## Rattus norvegicus Entr1 Endosome-associated-trafficking regulator 1

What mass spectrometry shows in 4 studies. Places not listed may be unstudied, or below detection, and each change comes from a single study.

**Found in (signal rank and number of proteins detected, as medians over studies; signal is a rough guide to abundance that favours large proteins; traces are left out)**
  INS-1 cells: no. 2200 of 4600 (1 study)
  bone marrow mesenchymal stromal cells: no. 3500 of 7300 (1 study)
  testis: no. 3700 of 5600 (1 study)

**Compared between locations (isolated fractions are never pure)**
  nucleus vs total lysate [Rattus norvegicus INS-1E cells]: 4.7x higher (n=3)